# PCSK1 Neuroendocrine convertase 1, Homo sapiens

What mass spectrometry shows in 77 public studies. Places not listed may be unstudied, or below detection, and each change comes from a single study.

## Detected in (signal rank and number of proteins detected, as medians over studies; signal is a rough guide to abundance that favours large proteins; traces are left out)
- ileal organoid cells; #8 of 22 (1 study)
- K cells; #10 of 23 (1 study)
- duodenal organoid cells; #12 of 23 (1 study)
- pheochromocytoma cells; #220 of 3600 (1 study)
- pancreatic islets; #300 of 3600 (3 studies, 12 to 340)
- TT cells; #680 of 8100 (1 study)
- pancreatic β-like cell spheroids; #370 of 2400 (1 study)
- pancreatic neuroendocrine neoplasm; #670 of 7000 (1 study)
- iPSC-derived cortical neurons; #770 of 4600 (1 study)
- cerebrospinal fluid; #410 of 990 (10 studies, middle half 250 to 560)
- paraganglioma; #840 of 3500 (1 study)
- stem cell-derived islets; #990 of 4700 (1 study)
- iPSC-derived dopaminergic neurons; #1600 of 8800 (1 study)
- motor cortex; #990 of 3000 (1 study)
- DKFZ-BT66 cells; #1700 of 5700 (1 study)
- prefrontal cortex; #2100 of 8500 (1 study)
- adrenal medulla; #1200 of 2400 (1 study)
- NCI-H660 cells; #2800 of 9500 (1 study)
- choroid plexus organoids; #2300 of 6300 (1 study)
- frontal cortex; #1900 of 3900 (4 studies, 1600 to 3100)
- pancreatic tumor; #2700 of 8200 (2 studies, 2600 to 2900)
- high-grade glioma; #2100 of 4600 (1 study)
- NB1 cells; #3100 of 8300 (2 studies, 1900 to 4300)
- parietal cortex; #2100 of 3700 (1 study)
- dorsolateral prefrontal cortex; #1800 of 2800 (1 study)
- endometrium; #2100 of 4000 (1 study)
- temporal cortex; #2500 of 5300 (1 study)
- craniopharyngioma; #2100 of 3600 (1 study)
- brain; #2200 of 3800 (1 study)
- occipital cortex; #2200 of 3800 (1 study)
- premotor cortex; #2200 of 3700 (1 study)
- colon; #2500 of 4800 (1 study)
- MKL-1 cells (Homo sapiens with Merkel cell polyomavirus); #2400 of 3900 (1 study)
- white matter; #3200 of 6900 (1 study)
- hippocampal graft (Homo sapiens with Mus musculus); #3500 of 7600 (1 study)
- Merkel cell carcinoma xenograft tumor (Homo sapiens with Mus musculus); #4100 of 11000 (1 study)
- breast tumor; #2600 of 4100 (1 study)
- entorhinal cortex; #2800 of 4800 (1 study)
- DKFZ-BT40 cells; #3200 of 5600 (1 study)
- cerebral cortex; #3200 of 5600 (3 studies, 2900 to 3300)
- adrenal gland; #3500 of 6300 (1 study)
- lung; #4200 of 8800 (1 study)
- induced neurons; #3500 of 6100 (3 studies, 1800 to 4600)
- perirhinal cortex; #3300 of 4900 (1 study)
- substantia nigra; #3600 of 5200 (1 study)
- cerebral organoids; #4200 of 6100 (1 study)
- midbrain organoids; #4300 of 6300 (1 study)
- iPSC-derived neural cells; #5100 of 8300 (1 study)
- colorectal tumor; #6200 of 10000 (1 study)

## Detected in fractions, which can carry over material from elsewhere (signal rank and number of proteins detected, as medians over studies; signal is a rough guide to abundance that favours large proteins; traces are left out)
- HCC4018 cells, culture medium; #1 of 1500 (1 study)
- NCI-H2081 cells, culture medium; #25 of 1400 (1 study)
- pancreatic cancer cells, culture medium; #180 of 1300 (1 study)
- pancreatic cancer stem cells, culture medium; #220 of 1400 (1 study)
- angular gyrus, sarkosyl-insoluble fraction; #860 of 7500 (1 study)
- HBEC34-KT cells, culture medium; #820 of 5000 (1 study)
- glioblastoma cells, mitochondria-associated membranes; #1500 of 7500 (1 study)

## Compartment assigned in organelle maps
- nucleus (UniProt gives cytoplasmic vesicle and secretory vesicle); NCI-H727 cells

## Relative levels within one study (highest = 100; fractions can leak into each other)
- TT cells 100, COR-L24 cells 2

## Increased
- human cerebral organoids derived from stem cells; day 120 vs day 0 of differentiation: 1.6× (n=4)
- human iPSC-derived NGN2-induced glial-free excitatory neurons (igNeurons) differentiated from iPSCs; 9 days of differentiation vs undifferentiated iPSCs: quantified only in Day 9 (n=3)
- human iPSC-derived NGN2-induced glial-free excitatory neurons (igNeurons) differentiated from iPSCs; day 40 neurons vs undifferentiated iPSCs: quantified only in Day 40 (n=3)
- human iPSC-derived cells carrying doxycycline-inducible NGN2, cultured feeder-free; day 7 of neuronal induction vs undifferentiated iPSCs: quantified only in Day 7 neurons (n=3)
- human iPSC-derived cells carrying doxycycline-inducible NGN2, cultured feeder-free; day 14 of neuronal induction vs undifferentiated iPSCs: quantified only in Day 14 neurons (n=3)
- human KOLF2.1J iPSCs differentiated into neurons in culture; day 14 of neuronal differentiation vs undifferentiated iPSCs: quantified only in day 14 (n=5)
- human KOLF2.1J iPSCs differentiated into neurons in culture; day 21 of neuronal differentiation vs undifferentiated iPSCs: quantified only in day 21 (n=5)
- human KOLF2.1J iPSCs differentiated into neurons in culture; day 28 of neuronal differentiation vs undifferentiated iPSCs: quantified only in day 28 (n=5)
- early-stage non-small cell lung cancer tumours; large cell neuroendocrine carcinoma vs adenocarcinoma: 3.3× (n=10)
- human NB1 neuroblastoma cells; ALKAL2 (24 h) vs untreated: 1.3× (n=2)
- culture supernatant of human N/TERT keratinocytes grown on fibronectin; HPV8-E7 wild type vs empty vector: 1.5× (n=6)
- laser-microdissected cells from formalin-fixed prostate tissue of a patient with signet ring cell carcinoma; signet ring carcinoma cells vs non-cancerous epithelial cells: quantified only in signet ring cells (n=3)
- human naive pluripotent stem cells differentiated in 2D culture toward trophectoderm; 2% DMSO vs N2B27 medium without DMSO: 2×

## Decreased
- frontal cortex tissue homogenates from human donors; cerebral amyloid angiopathy vs non-demented controls (Braak 0-3): 1.8× (n=5)
- human iPSC-derived NGN2-induced glial-free excitatory neurons (igNeurons) differentiated from iPSCs; day 15 vs day 9 of differentiation: 1.9× (n=3)
- human MCF-7 breast cancer cells FACS-sorted from 3D spheroids; co-culture with neural progenitor cells vs spheroids alone: 3.7× (n=4)
- human NB1 neuroblastoma cells; ALKAL2 with lorlatinib vs ALKAL2 alone, 24 h: 1.7× (n=2)
- post-mortem middle temporal lobe grey matter from human donors; early-onset Alzheimer's disease vs age-matched cognitively unimpaired younger controls: 1.7× (n=11)
- post-mortem middle temporal lobe grey matter from human donors; late-onset Alzheimer's disease vs age-matched cognitively unimpaired older controls: 1.6× (n=31)
- human WaGa Merkel cell carcinoma cells; TA shRNA knockdown vs no knockdown, both with doxycycline for 9 days: quantified only in control (n=3)

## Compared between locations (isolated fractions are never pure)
- extracellular vesicles isolated by density gradient from postmortem brain tissue of individuals with Alzheimer's disease; density fraction 8 vs fraction 1: 11× higher (n=5)
- Homo sapiens cerebrospinal fluid; extracellular vesicles vs input CSF: quantified only in input CSF (n=2, technical repeats)
- FACS-sorted cells from human duodenal organoids; TPH1-Venus positive enterochromaffin cells vs TPH1-Venus negative cells: quantified only in TPH1 positive (n=5)
- FACS-sorted cells from human ileal organoids with a Venus reporter in the proglucagon gene; Venus-positive (proglucagon-expressing) cells vs Venus-negative cells: 4× higher (n=3)
- Homo sapiens; islets vs exocrine tissue, non-pregnant: 15× higher (n=6)
- Homo sapiens; tumor cell compartment vs stroma compartment, primary tumor: 2.5× higher (n=12)